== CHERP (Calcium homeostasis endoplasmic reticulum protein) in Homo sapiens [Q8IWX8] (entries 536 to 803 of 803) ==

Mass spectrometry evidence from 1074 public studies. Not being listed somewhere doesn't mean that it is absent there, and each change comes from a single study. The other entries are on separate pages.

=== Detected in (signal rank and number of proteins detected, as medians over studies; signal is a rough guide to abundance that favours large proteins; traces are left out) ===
  skin-derived mast cells; rank 2100 of 4100 (1 study)
  nasal epithelium ALI culture; rank 2200 of 4300 (1 study)
  skin mast cells; rank 1800 of 2900 (1 study)
  HGEK-16 gingival keratinocytes; rank 1900 of 3100 (1 study)
  N/TERT keratinocytes; rank 2300 of 4700 (1 study)
  HFF-1 cells; rank 2300 of 4700 (4 studies, 2100 to 3100)
  iPSC-derived neurons; rank 2800 of 6800 (6 studies, 1200 to 4000)
  C3A cells; rank 2000 of 3400 (1 study)
  umbilical vein endothelial cells; rank 2500 of 5600 (4 studies, 1800 to 3400)
  exocrine pancreas; rank 2600 of 5800 (2 studies, 2300 to 2900)
  MDA-MB-415 cells; rank 2200 of 4000 (1 study)
  choroid plexus organoids; rank 2700 of 6300 (1 study)
  liver endothelial cells; rank 3100 of 8400 (1 study)
  lung tumor; rank 2300 of 4700 (3 studies, 1700 to 3400)
  PSN1 cells; rank 3200 of 8900 (1 study)
  QH cells; rank 2000 of 3500 (1 study)
  nasal epithelium ALI culture (Homo sapiens with Severe acute respiratory syndrome coronavirus 2); rank 2200 of 4300 (1 study)
  cardiac endothelial cells; rank 3200 of 8400 (1 study)
  KGN cells; rank 2200 of 4100 (3 studies, 2100 to 3000)
  skin; rank 2400 of 4700 (3 studies, 1600 to 3500)
  thyroid gland; rank 2200 of 4100 (2 studies, 2000 to 2500)
  intrahepatic cholangiocarcinoma cell lines; rank 1800 of 2700 (1 study)
  pancreatic islets; rank 2700 of 5800 (2 studies, 2400 to 2900)
  SUIT-2 cells; rank 1700 of 2500 (1 study)
  articular chondrocytes; rank 3000 of 7200 (1 study)
  iPSC-derived cortical neurons; rank 2600 of 5500 (2 studies, 2100 to 3100)
  iPSC-derived endothelial cells; rank 2900 of 6700 (1 study)
  blood outgrowth endothelial cells; rank 3300 of 8300 (1 study)
  HGEK-16 gingival keratinocytes (Homo sapiens with Aggregatibacter aphrophilus with Aggregatibacter actinomycetemcomitans); rank 2100 of 3300 (1 study)
  MRC-5 cells; rank 2100 of 3500 (1 study)
  HEK293A cells; rank 2400 of 4400 (1 study)
  HCC1937 cells; rank 2300 of 4100 (1 study)
  colon; rank 2500 of 4800 (3 studies, 1700 to 2700)
  liver; rank 2600 of 5200 (8 studies, middle half 2400 to 3400)
  colorectal tumor; rank 2300 of 4000 (5 studies, 1900 to 3200)
  tonsil; rank 2600 of 5000 (1 study)
  teratoma; rank 2100 of 3400 (1 study)
  proximal tubular epithelial cells; rank 2900 of 6400 (1 study)
  hepatocytes; rank 2600 of 5200 (2 studies, 2400 to 2900)
  cerebellum; rank 2200 of 3600 (2 studies, 1800 to 2600)
  CD8+ T cell clones; rank 2000 of 2800 (1 study)
  breast; rank 3000 of 6600 (2 studies, 1600 to 4300)
  hepatic stellate cells; rank 3000 of 6400 (1 study)
  HepAD38 cells; rank 2400 of 4400 (1 study)
  melanoma; rank 3200 of 7300 (3 studies, 2200 to 4700)
  HGEK-16 gingival keratinocytes (Homo sapiens with Aggregatibacter aphrophilus); rank 2100 of 3300 (1 study)
  HMEC-1 cells; rank 2200 of 3300 (1 study)
  mature monocyte-derived dendritic cells (Homo sapiens with human herpesvirus 2); rank 2300 of 3800 (1 study)
  dermal lymphatic endothelial cells; rank 2600 of 4600 (1 study)
  OMM2.5 cells; rank 2200 of 3400 (1 study)
  dental pulp stem cells; rank 2500 of 4400 (1 study)
  HFF-1 cells (Homo sapiens with Monkeypox virus); rank 2100 of 3000 (1 study)
  colorectal adenoma; rank 2700 of 5200 (2 studies, 2600 to 2900)
  bone marrow mesenchymal progenitor cells; rank 2200 of 3500 (1 study)
  low-density neutrophils; rank 2200 of 3200 (1 study)
  monocyte-derived mature dendritic cells (Homo sapiens with Human alphaherpesvirus 2); rank 2400 of 3900 (1 study)
  mammary epithelial and breast cancer cell lines; rank 2500 of 4300 (1 study)
  placental villi; rank 2200 of 3200 (1 study)
  neutrophils; rank 2400 of 3800 (2 studies, 1600 to 3100)
  mature monocyte-derived dendritic cells; rank 2400 of 3800 (1 study)
  dentate gyrus; rank 2700 of 4900 (1 study)
  HGEK-16 gingival keratinocytes (Homo sapiens with Aggregatibacter actinomycetemcomitans); rank 2200 of 3300 (1 study)
  iPSC-derived macrophages; rank 3300 of 7200 (2 studies, 3200 to 3400)
  ovarian carcinoma; rank 2600 of 4400 (1 study)
  skin fibroblasts; rank 2400 of 3800 (3 studies, 1800 to 2400)
  monocyte-derived mature dendritic cells; rank 2400 of 3900 (1 study)
  skin organoid epidermis; rank 3300 of 7100 (1 study)
  liver spheroids; rank 3000 of 5900 (1 study)
  IMR-90 cells; rank 3400 of 7500 (1 study)
  monocyte-derived mature dendritic cells (Homo sapiens with Human alphaherpesvirus 1); rank 2500 of 3900 (1 study)
  CD4+ CAR-T cells; rank 2900 of 5100 (1 study)
  jejunal enteroids; rank 3300 of 6700 (1 study)
  colon goblet cells; rank 3400 of 6800 (1 study)
  coronary artery smooth muscle cells; rank 2600 of 4000 (1 study)
  kidney; rank 2600 of 3900 (3 studies, 1900 to 3200)
  luminal progenitor cells; rank 3200 of 5800 (1 study)
  skull; rank 3000 of 5100 (1 study)
  craniopharyngioma; rank 2500 of 3600 (1 study)
  patient-derived tumoroids; rank 3400 of 6600 (1 study)
  pleura; rank 3100 of 5500 (1 study)
  bone marrow mesenchymal stromal cells; rank 3300 of 5800 (1 study)
  dermal fibroblasts; rank 3300 of 5800 (7 studies, 1500 to 3900)
  subcutaneous adipose tissue; rank 2700 of 3900 (1 study)
  stem cell-derived cardiomyocyte aggregates; rank 2700 of 4000 (1 study)
  urinary bladder; rank 2900 of 4600 (1 study)
  2-cell embryo; rank 3400 of 6100 (1 study)
  iPSC-derived dopaminergic neurons; rank 4000 of 8800 (1 study)
  cultured adipocytes; rank 3400 of 6000 (1 study)
  microglia; rank 3700 of 7200 (1 study)
  jejunal enterocytes; rank 3500 of 6200 (1 study)
  myotubes; rank 3100 of 4800 (1 study)
  cholangiocytes; rank 3800 of 7500 (1 study)
  iPSC-derived midbrain dopaminergic neurons; rank 3700 of 6800 (2 studies, 3200 to 4200)
  adrenal gland; rank 3700 of 6900 (2 studies, 3300 to 4100)
  jejunal mucosa; rank 3600 of 6400 (1 study)
  blood neutrophils; rank 3200 of 5000 (1 study)
  intestinal organoid monolayers (Homo sapiens with microbial community); rank 3700 of 6300 (1 study)
  synovial fibroblasts; rank 3600 of 6000 (1 study)
  bile duct; rank 3200 of 4600 (1 study)
  interventricular septum; rank 3500 of 5400 (1 study)
  placenta barrier model; rank 4200 of 7000 (1 study)
  prefrontal cortex; rank 4700 of 8500 (1 study)
  white matter; rank 4500 of 6900 (1 study)
  thoracic aorta; rank 4700 of 6800 (1 study)
  hippocampal graft (Homo sapiens with Mus musculus); rank 5300 of 7600 (1 study)

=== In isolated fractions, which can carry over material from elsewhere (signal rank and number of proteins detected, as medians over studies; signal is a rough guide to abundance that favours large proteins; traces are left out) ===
  HEK293F cells, nucleus; rank 320 of 5100 (1 study)
  KU812 cells, RNA-binding proteome; rank 190 of 1400 (1 study)
  SU-DHL-5 cells, chromatin; rank 310 of 3400 (1 study)
  brain microvascular endothelial cells, extracellular vesicles; rank 280 of 2900 (1 study)
  Huh7 cells, nucleus; rank 350 of 4200 (1 study)
  HAP1 cells, nucleus; rank 270 of 2400 (1 study)
  REH cells, nucleus; rank 210 of 1400 (1 study)
  KBM-7 cells, chromatin; rank 350 of 3200 (1 study)
  HEK293T cells, microsomes; rank 540 of 6400 (1 study)
  Jurkat cells, nucleus; rank 300 of 1900 (1 study)
  RPE1 cells, chromatin; rank 470 of 4600 (1 study)
  U2OS cells, microtubule-enriched residue; rank 380 of 2800 (1 study)
  fibroblasts, nucleus (Homo sapiens with Murine respirovirus); rank 580 of 6600 (1 study)
  fibroblasts, nucleus; rank 580 of 6600 (1 study)
  adipocytes, mitochondria; rank 350 of 2000 (1 study)
  A549 cells, nucleus; rank 350 of 1500 (1 study)
  HEK293T cells, FUS droplets; rank 470 of 2400 (1 study)
  HEK293 cells, Sarkosyl-soluble fraction; rank 560 of 3300 (1 study)
  HL-60 cells, nucleus; rank 350 of 1300 (1 study)
  HEK293 cells, chromatin; rank 650 of 4500 (1 study)
  coronary artery endothelial cells, nucleus; rank 340 of 1200 (1 study)
  HCT116 cells, nucleus; rank 590 of 3100 (4 studies, 250 to 1200)
  naive pluripotent stem cells, chromatin; rank 810 of 5600 (1 study)
  foreskin fibroblasts, nucleus; rank 730 of 4500 (1 study)
  HEK293 cells, nucleoplasm; rank 680 of 3700 (2 studies, 590 to 780)
  U2OS cells, nucleus; rank 540 of 2300 (2 studies, 360 to 730)
  HCT116 cells, cytoplasm; rank 680 of 3200 (1 study)
  RPMI 8226 cells, cell surface; rank 500 of 1700 (1 study)
  K562 cells, NP-40-soluble fraction; rank 900 of 5400 (1 study)
  HD-MB03 cells, nucleus; rank 600 of 2200 (1 study)
  HEK293 cells, cytosol; rank 800 of 3500 (1 study)
  BLaER1 cells, chromatin; rank 960 of 4800 (1 study)
  BEAS-2B cells, nucleus; rank 840 of 3600 (1 study)
  MDA-MB-231 cells, nucleus; rank 980 of 4600 (1 study)
  Huh7 cells, cytoplasm; rank 1100 of 5700 (1 study)
  rhabdomyosarcoma cells, membranes; rank 980 of 4500 (1 study)
  engineered vascular tissue, ECM-enriched extract (guanidine); rank 1300 of 7800 (1 study)
  Jurkat cells, extracellular vesicles; rank 900 of 3600 (1 study)
  PC-3 cells, membranes; rank 1300 of 4600 (1 study)
  IMR-90 cells, insoluble fraction; rank 1900 of 7300 (1 study)
  LS1034 cells, culture medium; rank 1700 of 5700 (1 study)
  angular gyrus, sarkosyl-insoluble fraction; rank 2200 of 7500 (1 study)

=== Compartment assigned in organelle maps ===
  nucleus (UniProt gives cytoplasm and perinuclear region); U2OS cells, NCI-H1975 cells, NCI-H2009 cells, NCI-H727 cells, HEK293 cells, SGBS adipocytes, SGBS preadipocytes, THP-1 cells, CFBE41o- cells
  nucleus, including speckles (UniProt gives cytoplasm and perinuclear region); HCC827 cells, MCF7 cells, NCI-H322 cells, U251 cells

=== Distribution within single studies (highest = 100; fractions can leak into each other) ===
  HCC2157 cells 100, HCC1599 cells 53, BT-549 cells 35, MDA-MB-453 cells 33, down to MDA-MB-231 cells 27
  SET-2 cells 100, HEL92.1.7 cells 96, UT-7 cells 93, EOL-1 cells 90, down to HL-60 cells 44
  2102Ep cells 100, embryonic stem cells 95, foreskin fibroblasts 15
  HEK293T cells 100, HCT116 cells 94, RPE1 cells 63, U2OS cells 58
  SW1990 cells 100, HPAC cells 66, AsPC-1 cells 60, Panc 10.05 cells 49, down to PANC-1 cells 33
  GIN8 cells 100, GIN28 cells 83, GIN31 cells 77, astrocytes 42
  fractions of neural stem cells: nucleus 100, whole 47, cytosol 36
  fractions of HEK293T cells: whole 100, microsomes 98, REEP5-positive ER membrane vesicles 49
  fractions of MDA-MB-231 cells: small extracellular vesicles 100, blebbisomes 43, large extracellular vesicles 41, motile vesicles 36

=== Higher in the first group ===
  3D culture vs 2D adherent culture, control shGFP cells [human A673 Ewing sarcoma cells]: 1.5x (n=3)
  HIV-1 and SARS-CoV-2 co-infection vs mock [primary human brain astrocytes cultured from healthy cortical tissue]: 1.4x (n=3)
  invasive carcinoma vs FOXJ1-negative epithelium [laser-microdissected epithelial cells from human fallopian tube lesions and high-grade serous carcinoma]: 1.6x (n=6)
  25 µM mitragynine (24 h) vs DMSO vehicle [human HT-29 colorectal adenocarcinoma cells]: 1.6x (n=5)
  50 µM mitragynine (24 h) vs DMSO vehicle [human HT-29 colorectal adenocarcinoma cells]: 1.5x (n=5)
  iPSC 201B7 vs parental dermal fibroblasts [human induced pluripotent stem cells 201B7 vs human dermal fibroblasts HDF1388 in culture]: 3.2x (n=3)
  JC polyomavirus infection (day 21) vs mock infection [small extracellular vesicles from the supernatant of human iPSC-derived astrocytes]: quantified only in JCPyV D21 (n=4)
  JC polyomavirus infection (day 28) vs mock infection [small extracellular vesicles from the supernatant of human iPSC-derived astrocytes]: quantified only in JCPyV D28 (n=4)
  HSV-1 (MOI 1, 5 days) vs mock infection [human iPSC-derived (KOLF2.1J) neurons differentiated for 21 days]: 1.6x (n=3)
  activation for 6 h vs unstimulated [human Jurkat T cells]: 1.5x (n=3)
  hepatocellular carcinoma tumor vs adjacent non-tumor tissue [liver tissue from patients with hepatocellular carcinoma]: 3.2x (n=124)
  large cell neuroendocrine carcinoma vs adenocarcinoma [early-stage non-small cell lung cancer tumours]: 1.5x (n=10)
  oxaliplatin vs untreated, both with scramble siRNA [human SW620 colorectal cancer cells]: 3.2x (n=3)
  oxaliplatin vs untreated, both with OGT knockdown [human SW620 colorectal cancer cells]: 3.4x (n=3)

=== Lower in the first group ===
  day 120 vs day 0 of differentiation [human cerebral organoids derived from stem cells]: 1.3x (n=4)
  cortical organoids (IDMA medium) vs undifferentiated iPSCs [10-week cortical organoids differentiated from human induced pluripotent stem cells vs human induced pluripotent stem cells (UCLiOO017-A-1 line)]: 1.5x (n=3)
  cortical organoids (BrainPhys medium) vs undifferentiated iPSCs [10-week cortical organoids differentiated from human induced pluripotent stem cells vs human induced pluripotent stem cells (UCLiOO017-A-1 line)]: 3.1x (n=3)
  60 days of differentiation vs undifferentiated stem cells [human neocortex-derived neuroepithelial stem cell cultures]: 2.7x (n=3)
  90 days of differentiation vs undifferentiated stem cells [human neocortex-derived neuroepithelial stem cell cultures]: 2.5x (n=3)
  day 12 of hepatogenic differentiation vs day 0 undifferentiated [human induced pluripotent stem cells undergoing hepatogenic differentiation]: 2.8x (n=4)
  day 12 of HC3X differentiation vs day 0 undifferentiated [human induced pluripotent stem cells undergoing hepatogenic differentiation]: 3x (n=4)
  day 20 of HC3X differentiation vs day 0 undifferentiated [human induced pluripotent stem cells undergoing hepatogenic differentiation]: 3.3x (n=4)
  ionizing radiation-induced senescence vs proliferating cells [human hTERT RPE-1 retinal pigment epithelial cells]: 2.2x (n=4)
  day 7 vs day 0 of differentiation [human imBMEP-A immortalized bone marrow erythroid progenitor cells]: 3.9x (n=8)
  Ngn2-induced neurons (18 days) vs hiPSCs [human hiPSC-derived Ngn2-induced neurons vs human hiPSCs]: 3.7x (n=2)
  day 1 vs day 0 of neuronal differentiation [H9 human embryonic stem cells differentiating into induced neurons by NGN2 induction]: 1.7x (n=2)
  day 2 vs day 0 of neuronal differentiation [H9 human embryonic stem cells differentiating into induced neurons by NGN2 induction]: 2.1x (n=2)
  day 4 vs day 0 of neuronal differentiation [H9 human embryonic stem cells differentiating into induced neurons by NGN2 induction]: 1.9x (n=2)
  day 6 vs day 0 of neuronal differentiation [H9 human embryonic stem cells differentiating into induced neurons by NGN2 induction]: 1.8x (n=2); this study has 3 more such comparisons
  day 40 neurons vs undifferentiated iPSCs [human iPSC-derived NGN2-induced glial-free excitatory neurons (igNeurons) differentiated from iPSCs]: 6.1x (n=3)
  day 7 of neuronal induction vs undifferentiated iPSCs [human iPSC-derived cells carrying doxycycline-inducible NGN2, cultured feeder-free]: 1.9x (n=3)
  day 14 of neuronal induction vs undifferentiated iPSCs [human iPSC-derived cells carrying doxycycline-inducible NGN2, cultured feeder-free]: 2x (n=3)
  day 60 vs day 5 of maturation, wild type [human iPSC-derived cardiomyocytes]: 3.6x (n=3)
  day 60 vs day 5 of maturation, cTnC D65A mutant [human iPSC-derived cardiomyocytes]: 2x (n=3)
  day 17 of differentiation vs day 0 [human induced pluripotent stem cells differentiated into keratinocytes in culture]: 1.7x (n=5)
  day 10 of neuronal differentiation vs undifferentiated iPSCs [human KOLF2.1J iPSCs differentiated into neurons in culture]: 1.9x (n=5)
  day 14 of neuronal differentiation vs undifferentiated iPSCs [human KOLF2.1J iPSCs differentiated into neurons in culture]: 2.4x (n=5)
  day 21 of neuronal differentiation vs undifferentiated iPSCs [human KOLF2.1J iPSCs differentiated into neurons in culture]: 2.6x (n=5)
  day 28 of neuronal differentiation vs undifferentiated iPSCs [human KOLF2.1J iPSCs differentiated into neurons in culture]: 2.9x (n=5)
  day 13 of differentiation vs day 0 iPSCs [human Ff-I01 iPSCs differentiated into hepatocyte-like cells in 2D culture]: 1.6x (n=3)
  day 17 of differentiation vs day 0 iPSCs [human Ff-I01 iPSCs differentiated into hepatocyte-like cells in 2D culture]: 1.7x (n=2)
  day 21 of differentiation vs day 0 iPSCs [human Ff-I01 iPSCs differentiated into hepatocyte-like cells in 2D culture]: 2.5x (n=3)
  heat shock (0 h recovery) vs mock shock [NP-40-soluble proteins of human K562 cells]: 1.5x (n=3)
  heat shock (2 h recovery) vs mock shock [NP-40-soluble proteins of human K562 cells]: 1.3x (n=3)
  MYLIP knockdown vs non-targeting control [lysosomes isolated by Lyso-IP from human K562 CRISPRi cells (total lysosomal extract)]: 1.9x (n=3)
  ATP6V1E1 knockdown vs non-targeting control [lysosomes isolated by Lyso-IP from human K562 CRISPRi cells (total lysosomal extract)]: 2.7x (n=3)
  day 15 of differentiation vs day 0, wild type [human LUHMES cells differentiated towards neurons in culture]: 2x (n=3)
  palbociclib (7 days) vs DMSO, in serum-containing medium [human MDA-MB-231 breast cancer cells]: 2.2x (n=2)
  palbociclib (7 days) vs DMSO, serum-free medium for the last 24 h [human MDA-MB-231 breast cancer cells]: 1.7x (n=3)
  wheldone (1 µM, 24 h) vs DMSO [human OV231 ovarian cancer cells]: 1.6x (n=3)
  wheldone (1 µM, 24 h) vs DMSO [human OVCAR3 ovarian cancer cells]: 1.5x (n=3)
  day 3 vs day 0 of neuronal induction, 2D culture [human ReNcell neural stem cells differentiated into neurons]: 1.4x (n=2)
  day 8 vs day 0 of neuronal induction, 2D culture [human ReNcell neural stem cells differentiated into neurons]: 1.7x (n=2)
  day 18 vs day 0 of neuronal induction, 2D culture [human ReNcell neural stem cells differentiated into neurons]: 1.9x (n=2)
  day 3 vs day 0 of neuronal induction, 3D culture [human ReNcell neural stem cells differentiated into neurons]: 1.4x (n=2)
  palbociclib 6 days vs 2 days [human RPE1 cells arrested in G1 with palbociclib]: 1.4x (n=3)
  aging vs control [human WI-38 fibroblast cells]: 1.9x

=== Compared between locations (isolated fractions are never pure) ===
  embryonal carcinoma cells vs foreskin fibroblasts [Homo sapiens]: 7x higher (n=3)
  nucleus vs cytosol, resting cells [Homo sapiens CD4+ T cells]: 4.7x higher (n=3)
  isolated cerebral vessels vs bulk cortical tissue [cortical brain tissue of healthy adult humans]: 3.8x higher (n=4)
  nucleus vs cytoplasm in mock-infected cells [Homo sapiens cultured cells]: 23x higher (n=4)
  cultured fibroblasts vs cultured keratinocytes [Homo sapiens]: 2.2x lower (n=5)
  embryonic stem cells vs foreskin fibroblasts [Homo sapiens]: 6.4x higher (n=3)
  fibroblasts vs iPSCs [Homo sapiens]: 1.4x lower (n=3)
  foreskin fibroblasts vs H9 embryonic stem cells [Homo sapiens]: 1.7x lower (n=3)
  foreskin fibroblasts vs HS980 embryonic stem cells [Homo sapiens]: 1.4x lower (n=3)
  nuclear vs cytoplasmic fraction, mock-infected [Homo sapiens foreskin fibroblasts]: 6.7x higher (n=3)
  nuclear fraction vs cytoplasmic fraction [Homo sapiens HEK293F cells]: 22x higher (n=4)
  HLE cells vs PH5CH hepatocytes [Homo sapiens]: 1.8x lower (n=3)
  HUVECs vs iPSCs [Homo sapiens]: 2x lower (n=3)
  neurites vs somata, wild-type ZNF804A [Homo sapiens iPSC-derived cortical neurons]: 2.2x lower (n=5)
  blood vessels vs alveoli [laser-microdissected formalin-fixed paraffin-embedded lung sections from people with idiopathic pulmonary fibrosis]: 4x higher (n=3)
  MoVes vs small EVs [extracellular vesicles from human MDA-MB-231 breast cancer cells]: 2.5x lower (n=3)
  nucleus vs whole cell input [human neural stem cells]: 2.2x higher (n=4)
  nucleus vs cytosol [human neural stem cells]: 2.8x higher (n=4)

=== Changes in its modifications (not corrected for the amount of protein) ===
  K18 acetylation (Q8IWX8): HDAC3 knockout with catalytically inactive HDAC3 vs wild type [human HAP1 cells]: 1.4x higher (n=3)
  K879 acetylation (Q8IWX8): HDAC3 knockout with catalytically inactive HDAC3 vs wild type [human HAP1 cells]: 1.8x higher (n=3)
  K879 acetylation (Q8IWX8): KANSL2 knockout vs wild type [human JJN3 multiple myeloma cells]: 1.4x higher (n=4)
  S695 phosphorylation (Q8IWX8): LB-100 (4 µM, 12 h) vs untreated [human SW-480 colorectal adenocarcinoma cells]: 1.8x lower (n=4)
  S804 phosphorylation (Q8IWX8): MRTX1257 (24 h) vs DMSO [human SW837 colorectal cancer cells]: 2.2x higher (n=4)
  S804 phosphorylation (Q8IWX8): MRTX1257 (72 h) vs DMSO [human SW837 colorectal cancer cells]: 2.6x higher (n=4)
  S806 phosphorylation (Q8IWX8): MRTX1257 (72 h) vs DMSO [human NCI-H358 lung cancer cells]: 1.4x higher (n=4)
  S806 phosphorylation (Q8IWX8): MRTX1257 (24 h) vs DMSO [human MIA PaCa-2 pancreatic cancer cells]: 1.4x higher (n=4)
  S806 phosphorylation (Q8IWX8): brigatinib (2.5 µM, 1 h) vs untreated [human OVCAR-8 ovarian cancer cells]: 2.3x higher (n=3)
  S806 phosphorylation (Q8IWX8): brigatinib (2.5 µM, 24 h) vs untreated [human OVCAR-8 ovarian cancer cells]: 2.4x higher (n=3)
  S806 phosphorylation (Q8IWX8): MRTX1257 (24 h) vs DMSO [human SW837 colorectal cancer cells]: 2.1x higher (n=4)
  S806 phosphorylation (Q8IWX8): MRTX1257 (72 h) vs DMSO [human SW837 colorectal cancer cells]: 2.4x higher (n=4)
  S813 phosphorylation (Q8IWX8): Salmonella infection (30 min) vs uninfected [human HCT116 cells]: 1.7x lower (n=3)
  S813 phosphorylation (Q8IWX8): activation for 6 h vs unstimulated [human Jurkat T cells]: 1.7x higher (n=3)
  S813 and/or S815 and/or S817 phosphorylation (Q8IWX8): CT45 siRNA vs control siRNA, carboplatin [human 59M ovarian cancer cells]: 2.5x higher (n=4)
  S815 phosphorylation (Q8IWX8): 10% serum (10 min) vs untreated [human DLD-1 cells]: 1.7x lower (n=4)
  S815 phosphorylation (Q8IWX8): Salmonella infection (30 min) vs uninfected [human HCT116 cells]: 1.6x lower (n=3)
  S815 phosphorylation (Q8IWX8): z-VAD-FMK added to carfilzomib vs carfilzomib alone [human MM.1S multiple myeloma cells]: 9.6x lower (n=3)
  S815 phosphorylation (Q8IWX8): LB-100 (4 µM, 12 h) vs untreated [human SW-480 colorectal adenocarcinoma cells]: 1.8x lower (n=4)
  S815 and/or S817 and/or T819 phosphorylation (Q8IWX8): differentiated adipocytes (solvent) vs preadipocytes [differentiated human SGBS adipocytes at day 12 vs human SGBS preadipocytes]: 1.9x lower (n=4)
  S817 phosphorylation (Q8IWX8): 10% serum (10 min) vs untreated [human DLD-1 cells]: 1.7x lower (n=4)
  S817 phosphorylation (Q8IWX8): LB-100 (4 µM, 12 h) vs untreated [human SW-480 colorectal adenocarcinoma cells]: 1.7x lower (n=4)
  S823 phosphorylation (Q8IWX8): 30 min anti-IgM stimulation vs unstimulated, both with DMSO solvent [human BL-2 Burkitt lymphoma cells]: 1.4x higher (n=2)
  S855 phosphorylation (Q8IWX8): 10% serum (10 min) vs untreated [human cardiac myocytes (HCM) in culture]: 6x lower (n=4)
  S857 phosphorylation (Q8IWX8): 10% serum (10 min) vs untreated [human HaCaT cells]: 20x lower (n=4)
  S857 phosphorylation (Q8IWX8): vvDD-IL2 vaccinia virus infection vs mock [human PANC-1 pancreatic carcinoma cells]: 1.7x higher (n=4)
  S902 phosphorylation (Q8IWX8): cisplatin for 24 h vs untreated, V5-CT45 cells [human OVCAR5 ovarian cancer cells]: quantified only in CT45 untreated (n=4)
  S904 phosphorylation (Q8IWX8): MK2206 Akt inhibitor vs DMSO, both with IGF1 [human HEK293 cells]: 2.2x lower (n=3)
  S904 phosphorylation (Q8IWX8): cisplatin for 24 h vs untreated, V5 control cells [human OVCAR5 ovarian cancer cells]: 2.1x lower (n=4)
  S904 phosphorylation (Q8IWX8): cisplatin for 24 h vs untreated, V5-CT45 cells [human OVCAR5 ovarian cancer cells]: quantified only in CT45 untreated (n=4)
  S904 phosphorylation (Q8IWX8): okadaic acid vs untreated [human retinal pigment epithelial cells]: 2.9x higher (n=3)
  S904 phosphorylation (Q8IWX8): LB-100 (4 µM, 12 h) vs untreated [human SW-480 colorectal adenocarcinoma cells]: 2x higher (n=4)
  T819 phosphorylation (Q8IWX8): 10% serum (10 min) vs untreated [human DLD-1 cells]: 1.7x lower (n=4)
  T819 phosphorylation (Q8IWX8): LB-100 (4 µM, 12 h) vs untreated [human SW-480 colorectal adenocarcinoma cells]: 1.6x lower (n=4)
  Y894 phosphorylation (Q8IWX8): 30 min anti-IgM stimulation vs unstimulated, both with DMSO solvent [human BL-2 Burkitt lymphoma cells]: 1.4x higher (n=2)